Title: Caenorhabditis elegans H24K24.4a tRNA (uracil(54)-C(5))-methyltransferase

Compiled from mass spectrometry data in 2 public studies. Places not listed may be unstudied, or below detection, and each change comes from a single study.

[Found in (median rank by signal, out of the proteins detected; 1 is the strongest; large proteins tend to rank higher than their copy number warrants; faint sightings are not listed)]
- L4 larva — rank 2100 of 6000 (1 study)
- whole body — rank 2600 of 5800 (2 studies, 2000 to 3200)

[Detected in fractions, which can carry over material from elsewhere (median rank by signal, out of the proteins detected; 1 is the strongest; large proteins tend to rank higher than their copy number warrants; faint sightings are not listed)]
- L4 larva, mitochondria — rank 1700 of 5900 (1 study)